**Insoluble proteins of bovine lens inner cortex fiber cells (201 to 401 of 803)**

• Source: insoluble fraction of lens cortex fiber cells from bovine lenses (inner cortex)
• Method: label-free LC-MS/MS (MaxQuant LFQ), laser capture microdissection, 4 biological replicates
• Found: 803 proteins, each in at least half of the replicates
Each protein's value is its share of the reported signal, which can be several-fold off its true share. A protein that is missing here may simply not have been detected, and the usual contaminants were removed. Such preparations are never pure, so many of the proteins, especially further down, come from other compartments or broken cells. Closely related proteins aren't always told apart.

• DCTN1 Dynactin subunit 1; 93 ppm
• ARF6 ADP-ribosylation factor 6; 90 ppm
• KRAS KRAS proto-oncogene, GTPase; 88 ppm
• VAMP3 Vesicle-associated membrane protein 3; 88 ppm, known location: early endosome membrane and recycling endosome membrane
• CRYM Ketimine reductase mu-crystallin; 87 ppm, known location: cytoplasm
• ST13 ST13 Hsp70 interacting protein; 85 ppm
• SYNCRIP Synaptotagmin binding cytoplasmic RNA interacting protein; 83 ppm
• GDI1 Rab GDP dissociation inhibitor alpha; 83 ppm, known location: cytoplasm and Golgi
• GSTA4 Glutathione S-transferase A4; 83 ppm, known location: cytoplasm
• PSMB3 Proteasome subunit beta type-3; 83 ppm, known location: cytoplasm and nucleus
• CAPG Macrophage-capping protein; 82 ppm, known location: nucleus and cytoplasm
• GLTP Glycolipid transfer protein; 82 ppm, known location: cytoplasm
• UGP2 UTP--glucose-1-phosphate uridylyltransferase; 81 ppm, known location: cytoplasm
• PSMC5 26S proteasome regulatory subunit 8; 81 ppm, known location: cytoplasm and nucleus
• PSMC2 26S proteasome regulatory subunit 7; 81 ppm, known location: cytoplasm and nucleus
• ARPC2 Actin-related protein 2/3 complex subunit 2; 80 ppm, known location: cytoplasm and cytoskeleton
• YWHAG 14-3-3 protein gamma; 80 ppm, known location: cytoplasm and cytosol
• CLIC1 Chloride intracellular channel protein 1; 78 ppm, known location: nucleus and cytoplasm
• NDUFA11 NADH dehydrogenase [ubiquinone] 1 alpha subcomplex subunit 11; 77 ppm, known location: mitochondrion
• TUBB5 Tubulin beta-5 chain; 77 ppm, known location: cytoplasm and cytoskeleton
• USP5 Ubiquitin carboxyl-terminal hydrolase; 75 ppm
• CRYGN Crystallin gamma N; 75 ppm
• ACTR1A Actin related protein 1A; 74 ppm
• MGARP Protein MGARP; 73 ppm, known location: mitochondrion
• CUL3 Cullin 3; 73 ppm
• CHMP4B CHMP4B protein; 73 ppm
• RAB2A RAB2A, member RAS oncogene family; 72 ppm
• CTNNA1 Catenin alpha-1; 72 ppm, known location: cytoplasm and cytoskeleton
• PSMC6 26S proteasome regulatory subunit 10B; 71 ppm, known location: cytoplasm and nucleus
• OLA1 Obg-like ATPase 1; 70 ppm, known location: cytoplasm and nucleus
• ISOC1 Isochorismatase domain-containing protein 1; 70 ppm
• TXNL1 Thioredoxin like 1; 70 ppm
• RHOA Transforming protein RhoA; 69 ppm, known location: cell membrane and cytoplasm
• GSN Gelsolin; 69 ppm, known location: cytoplasm and cytoskeleton
• ACTR3 Actin-related protein 3; 68 ppm, known location: cytoplasm and cytoskeleton
• PSMB7 Proteasome subunit beta type-7; 67 ppm, known location: cytoplasm and nucleus
• BPGM Bisphosphoglycerate mutase; 67 ppm
• SPR Sepiapterin reductase; 66 ppm, known location: cytoplasm
• RAB5A Ras-related protein Rab-5A; 66 ppm, known location: cell membrane and early endosome membrane
• H2BC12/H2BC15 Histone H2B type 1; 66 ppm, known location: nucleus and chromosome
• PRDX4 Peroxiredoxin-4; 66 ppm, known location: cytoplasm and endoplasmic reticulum
• CNDP2 Cytosolic non-specific dipeptidase; 65 ppm, known location: cytoplasm
• FAM114A1 Protein FAM114A2; 65 ppm
• PRPS1 Ribose-phosphate pyrophosphokinase 1; 65 ppm
• TLN1 Talin 1; 65 ppm
• AKR1B1 Aldo-keto reductase family 1 member B1; 63 ppm, known location: cytoplasm
• PLS3 Plastin-3; 63 ppm, known location: cytoplasm
• ARF3/ARF1 ADP-ribosylation factor 3; 62 ppm, known location: Golgi and cytoplasm
• NEXN Nexilin F-actin binding protein; 62 ppm
• PSMA6 Proteasome subunit alpha type-6; 60 ppm, known location: cytoplasm and nucleus
• MOB1B MOB kinase activator 1B; 60 ppm
• UBA1 Ubiquitin-like modifier-activating enzyme 1; 60 ppm, known location: cytoplasm and mitochondrion
• HSPA4 Heat shock 70 kDa protein 4; 60 ppm
• PSMA4 Proteasome subunit alpha type-4; 60 ppm, known location: cytoplasm and nucleus
• FKBP3 Peptidyl-prolyl cis-trans isomerase FKBP3; 59 ppm, known location: nucleus
• MAPK3 Mitogen-activated protein kinase; 59 ppm
• ALDOC Fructose-bisphosphate aldolase; 59 ppm
• CORO1B Coronin; 59 ppm
• SYPL1 Synaptophysin like 1; 59 ppm
• DDX1 ATP-dependent RNA helicase DDX1; 59 ppm, known location: nucleus and cytoplasm
• CTNND1 Catenin delta 1; 58 ppm
• FH Fumarate hydratase, mitochondrial; 58 ppm
• HSPA1A/HSPA1B Heat shock 70 kDa protein 1A; 58 ppm, known location: cytoplasm and nucleus
• ADSL Adenylosuccinate lyase; 56 ppm
• ACTR2 Actin-related protein 2; 56 ppm, known location: cytoplasm and cytoskeleton
• ARF4 ADP-ribosylation factor 4; 56 ppm, known location: Golgi and membrane
• ACAA2 3-ketoacyl-CoA thiolase, mitochondrial; 56 ppm, known location: mitochondrion
• CTTN Cortactin; 55 ppm
• TDRD7 Tudor domain-containing protein 7; 55 ppm, known location: cytoplasm
• PPME1 Protein phosphatase methylesterase 1; 55 ppm
• MAPK1 Mitogen-activated protein kinase 1; 55 ppm, known location: nucleus and cytoplasm
• PSMA3 Proteasome subunit alpha type-3; 54 ppm, known location: cytoplasm and nucleus
• H2AC20/H2AJ Histone H2A type 2-C; 54 ppm, known location: nucleus and chromosome
• MTPN Myotrophin; 53 ppm, known location: cytoplasm and nucleus
• MAPRE1 Microtubule-associated protein RP/EB family member 1; 53 ppm, known location: cytoplasm and cytoskeleton
• UBE2D3 Ubiquitin-conjugating enzyme E2 D3; 53 ppm, known location: cell membrane and endosome membrane
• GNAI2 G protein subunit alpha i2; 53 ppm
• PSMD2 26S proteasome non-ATPase regulatory subunit 2; 52 ppm
• TPT1 Translationally-controlled tumor protein; 51 ppm, known location: cytoplasm
• RNH1 Ribonuclease inhibitor; 50 ppm
• ZBTB26 Zinc finger and BTB domain containing 26; 50 ppm, seen in 3 of 4
• LOC538688 Beta/gamma crystallin 'Greek key' domain-containing protein; 50 ppm
• GOT1 Aspartate aminotransferase, cytoplasmic; 49 ppm, known location: cytoplasm
• CADM2 Cell adhesion molecule 2; 49 ppm
• NTPCR Cancer-related nucleoside-triphosphatase homolog; 49 ppm
• UBE2M NEDD8-conjugating enzyme Ubc12; 48 ppm
• SDK2 Sidekick cell adhesion molecule 2; 46 ppm
• CAP2 Adenylyl cyclase-associated protein; 46 ppm
• JAM2 JAM2 protein; 46 ppm
• ATP5PB ATP synthase peripheral stalk subunit b, mitochondrial; 46 ppm, known location: mitochondrion
• CMTM7 CKLF-like MARVEL transmembrane domain containing 7; 46 ppm
• NPLOC4 NPL4 homolog, ubiquitin recognition factor; 45 ppm
• ATP6V1A V-type proton ATPase catalytic subunit A; 45 ppm, known location: cytoplasm and cytosol
• SLC2A1 Solute carrier family 2, facilitated glucose transporter member 1; 45 ppm, known location: cell membrane and photoreceptor inner segment
• NSUN2 NOL1/NOP2/Sun domain family member 2; 45 ppm
• EIF1AX Eukaryotic translation initiation factor 4C; 44 ppm
• RAB7A Ras-related protein Rab-7a; 44 ppm, known location: cytoplasmic vesicle and phagosome membrane
• LASP1 LIM and SH3 domain protein 1; 44 ppm, known location: cytoplasm and cell cortex
• PCBP2 Poly(rC) binding protein 2; 43 ppm
• EHD1 EH domain-containing protein 1; 43 ppm, known location: recycling endosome membrane and early endosome membrane
• ADSS1 Adenylosuccinate synthetase isozyme 1; 43 ppm, known location: cytoplasm
• ABLIM1 Actin binding LIM protein 1; 42 ppm
• CACYBP Calcyclin-binding protein; 42 ppm, known location: nucleus and cytoplasm
• PGD 6-phosphogluconate dehydrogenase, decarboxylating; 42 ppm
• CAV1 Caveolin-1; 41 ppm, known location: Golgi and cell membrane
• TBCB Tubulin-folding cofactor B; 41 ppm, known location: cytoplasm and cytoskeleton
• CAP1 Adenylyl cyclase-associated protein; 40 ppm
• PGM3 Phosphoacetylglucosamine mutase; 40 ppm
• SCRN1 Secernin-1; 40 ppm, known location: cytoplasm
• LYS Lysozyme C, milk isozyme; 39 ppm
• AKR1A1 Aldo-keto reductase family 1 member A1; 39 ppm, known location: cytoplasm and cytosol
• STAT1 Signal transducer and activator of transcription; 38 ppm
• RAB5B RAB5B, member RAS oncogene family; 38 ppm
• HSPA6 Heat shock protein family A (Hsp70) member 6; 38 ppm
• PTPRA Receptor-type tyrosine-protein phosphatase alpha; 38 ppm
• FKBP1A Peptidyl-prolyl cis-trans isomerase FKBP1A; 38 ppm, known location: cytoplasm and cytosol
• PDLIM4 PDZ and LIM domain protein 4; 38 ppm, seen in 3 of 4, known location: cytoplasm and cytoskeleton
• PABPC1 Polyadenylate-binding protein 1; 37 ppm, known location: cytoplasm and stress granule
• PYGB Glycogen phosphorylase, brain form; 37 ppm
• RAB10 RAB10 protein; 37 ppm
• ATP6V1E1 V-type proton ATPase subunit E 1; 37 ppm, known location: apical cell membrane and cytoplasmic vesicle
• FLNB Filamin B; 37 ppm
• PGM1 Phosphoglucomutase-1; 37 ppm, known location: cytoplasm
• CYRIB CYFIP-related Rac1 interactor B; 37 ppm, known location: membrane and mitochondrion
• YWHAB 14-3-3 protein beta/alpha; 37 ppm, known location: cytoplasm and melanosome
• RPS25 Small ribosomal subunit protein eS25; 37 ppm, seen in 2 of 4, known location: cytoplasm
• RAB14 Ras-related protein Rab-14; 36 ppm
• MAP2K1 MAP2K1 protein; 36 ppm
• ITGA2 Integrin alpha-2; 36 ppm, known location: membrane
• PSMA5 Proteasome subunit alpha type-5; 36 ppm, known location: cytoplasm and nucleus
• DDX19A ATP-dependent RNA helicase DDX19A; 35 ppm, known location: cytoplasm and nucleus
• AP2M1 AP-2 complex subunit mu; 35 ppm, known location: cell membrane and membrane
• PRKACA cAMP-dependent protein kinase catalytic subunit alpha; 35 ppm, known location: cytoplasm and cell membrane
• HINT1 Adenosine 5'-monophosphoramidase HINT1; 35 ppm, known location: cytoplasm and nucleus
• ACTN4 Alpha-actinin-4; 34 ppm, known location: nucleus and cytoplasm
• AHCY Adenosylhomocysteinase; 34 ppm, known location: cytoplasm and melanosome
• ANXA4 Annexin A4; 34 ppm, known location: zymogen granule membrane
• KBTBD11 Kelch repeat and BTB domain containing 11; 34 ppm, seen in 2 of 4
• STIP1 Stress-induced-phosphoprotein 1; 34 ppm, known location: cytoplasm and nucleus
• GART Trifunctional purine biosynthetic protein adenosine-3; 34 ppm
• ITGB1 Integrin beta-1; 33 ppm, known location: cell membrane and cell projection
• SAR1A Small COPII coat GTPase SAR1A; 33 ppm, known location: endoplasmic reticulum and Golgi
• ARL2 ADP-ribosylation factor-like protein 2; 32 ppm, known location: nucleus and mitochondrion
• NME2 Nucleoside diphosphate kinase B; 32 ppm, known location: cytoplasm and cell projection
• CCDC6 Coiled-coil domain containing 6; 32 ppm
• RAB18 Ras-related protein Rab-18; 31 ppm, known location: endoplasmic reticulum and Golgi
• UPP1 Uridine phosphorylase; 31 ppm
• PPID Peptidyl-prolyl cis-trans isomerase D; 31 ppm, known location: cytoplasm and nucleus
• ARHGDIA Rho GDP-dissociation inhibitor 1; 31 ppm, known location: cytoplasm
• CDC42 Cell division control protein 42 homolog; 31 ppm, known location: cell membrane and midbody
• A0A3Q1M115 Uncharacterized protein; 31 ppm
• HNRNPK Heterogeneous nuclear ribonucleoprotein K; 30 ppm, known location: cytoplasm and nucleus
• CYFIP1 Cytoplasmic FMR1-interacting protein; 30 ppm
• ALDH9A1 4-trimethylaminobutyraldehyde dehydrogenase; 30 ppm, known location: cytoplasm and cytosol
• GPD1L Glycerol-3-phosphate dehydrogenase; 29 ppm
• SBDS Ribosome maturation protein SBDS; 29 ppm, seen in 2 of 4, known location: cytoplasm and nucleus
• PRXL2B Prostamide/prostaglandin F synthase; 29 ppm, known location: cytoplasm and cytosol
• GALK1 Galactokinase; 28 ppm
• GLOD4 Glyoxalase domain-containing protein 4; 28 ppm
• NUDT16L1 Nudix (Nucleoside diphosphate linked moiety X)-type motif 16-like 1; 28 ppm
• PURA Purine rich element binding protein A; 28 ppm
• RPS4 Small ribosomal subunit protein eS4; 28 ppm
• USP14 Ubiquitin carboxyl-terminal hydrolase 14; 28 ppm, known location: cytoplasm and cell membrane
• PEA15 15 kDa phosphoprotein enriched in astrocytes; 28 ppm
• CPNE3 CPNE3 protein; 28 ppm
• RTCA RNA 3'-terminal phosphate cyclase; 28 ppm, known location: nucleus and nucleoplasm
• PSMD3 26S proteasome non-ATPase regulatory subunit 3; 27 ppm
• LSAMP Uncharacterized protein; 27 ppm
• GNA13 G protein subunit alpha 13; 26 ppm, seen in 2 of 4
• KPNA4 Importin subunit alpha; 26 ppm
• EIF5 Eukaryotic translation initiation factor 5; 26 ppm
• FAM171B Uncharacterized protein; 26 ppm
• PIN1 Peptidyl-prolyl cis-trans isomerase NIMA-interacting 1; 26 ppm, known location: nucleus and cytoplasm
• TJP1 Tight junction protein 1; 26 ppm
• PRPSAP1 Phosphoribosyl pyrophosphate synthase-associated protein 1; 25 ppm
• MYH9 Myosin heavy chain 9; 25 ppm
• PSMD8 26S proteasome non-ATPase regulatory subunit 8; 25 ppm
• CRYGC Gamma-crystallin C; 25 ppm
• PSMD5 26S proteasome non-ATPase regulatory subunit 5; 25 ppm
• GNB1 Guanine nucleotide-binding protein G(I)/G(S)/G(T) subunit beta-1; 25 ppm
• GNAS Guanine nucleotide-binding protein G(s) subunit alpha isoforms short; 24 ppm, known location: cell membrane
• PTPA Serine/threonine-protein phosphatase 2A activator; 24 ppm, known location: cytoplasm and nucleus
• PLAA PLAA protein; 24 ppm, seen in 3 of 4
• DBNL Drebrin-like protein; 24 ppm, known location: cytoplasm and cytoskeleton
• TBCD Tubulin-specific chaperone D; 24 ppm, known location: cell junction and tight junction
• PAK2 Non-specific serine/threonine protein kinase; 24 ppm
• ADIRF Adipogenesis regulatory factor; 24 ppm, seen in 3 of 4
• EIF2S1 Eukaryotic translation initiation factor 2 subunit 1; 24 ppm, known location: cytoplasm and stress granule
• SERPINB1/SERPINB8 Leukocyte elastase inhibitor; 23 ppm, known location: secreted and cytoplasm
• VCL Metavinculin; 23 ppm
• MEMO1 Protein MEMO1; 23 ppm
• TFG TFG protein; 23 ppm
• EIF2S3 Eukaryotic translation initiation factor 2 subunit 3; 23 ppm, known location: cytoplasm and cytosol
• GPX1 Glutathione peroxidase 1; 22 ppm, known location: cytoplasm and mitochondrion
• NAXD ATP-dependent (S)-NAD(P)H-hydrate dehydratase; 22 ppm, known location: mitochondrion
• USO1 General vesicular transport factor p115; 22 ppm, known location: cytoplasm and cytosol
• VAT1 Vesicle amine transport 1; 22 ppm
• COPS2 COP9 signalosome complex subunit 2; 22 ppm
• UBE2V2 Ubiquitin-conjugating enzyme E2 variant 2; 22 ppm
• ENO3 Beta-enolase; 21 ppm, seen in 3 of 4, known location: cytoplasm
• TNPO1 Transportin-1; 21 ppm, known location: cytoplasm and nucleus